**CCR4-NOT transcription complex subunit 1 (CNOT1), Gallus gallus**

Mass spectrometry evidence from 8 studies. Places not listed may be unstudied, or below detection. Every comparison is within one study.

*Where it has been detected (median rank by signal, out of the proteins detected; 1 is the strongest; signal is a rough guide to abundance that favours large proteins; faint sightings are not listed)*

- bursa of Fabricius (Gallus gallus with Reticuloendotheliosis virus)	#150 of 5600 (1 study)
- DT40 cells	#480 of 5100 (2 studies, 310 to 640)
- midbrain	#770 of 5800 (1 study)
- chondrogenic micromass culture	#820 of 5900 (1 study)
- embryonic fibroblasts	#820 of 2300 (1 study)
- brain	#1600 of 6300 (1 study)
- liver	#1500 of 5300 (1 study)

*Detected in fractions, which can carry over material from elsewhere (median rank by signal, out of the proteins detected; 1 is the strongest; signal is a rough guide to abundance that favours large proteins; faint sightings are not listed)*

- DT40 cells, chromatin	#1400 of 5700 (1 study)

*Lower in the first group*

- day 15 vs day 1 of chondrogenic culture [chondrogenic micromass cultures from chicken embryonic limb bud chondroprogenitor cells]: 1.7× (n=3)